## C18E9.4 (NADH dehydrogenase [ubiquinone] 1 beta subcomplex subunit 3), Caenorhabditis elegans

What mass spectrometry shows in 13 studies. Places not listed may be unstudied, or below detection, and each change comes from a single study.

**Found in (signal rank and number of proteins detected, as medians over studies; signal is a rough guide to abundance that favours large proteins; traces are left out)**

whole organism — rank 650 of 3800 (3 studies, 610 to 1600)
whole body — rank 890 of 5100 (3 studies, 760 to 1600)
intestine — rank 630 of 2100 (1 study)
larva — rank 790 of 3300 (1 study)
dauer larva — rank 780 of 3100 (1 study)
young adult — rank 1100 of 4900 (3 studies, 540 to 2300)
gonad — rank 800 of 2500 (1 study)
adult worm — rank 810 of 2100 (1 study)

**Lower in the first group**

soluble fraction of lysate from non-synchronized hsp-17 deletion Caenorhabditis elegans heated at 37 °C | added Sip1 vs no added chaperone | 1.6-fold (n=4)

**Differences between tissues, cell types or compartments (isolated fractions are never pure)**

Caenorhabditis elegans | gonad vs intestine, single-worm tissue | 1.7-fold lower (n=6)
Caenorhabditis elegans | gonad vs intestine, tissue pooled from five worms | 2.9-fold lower (n=4)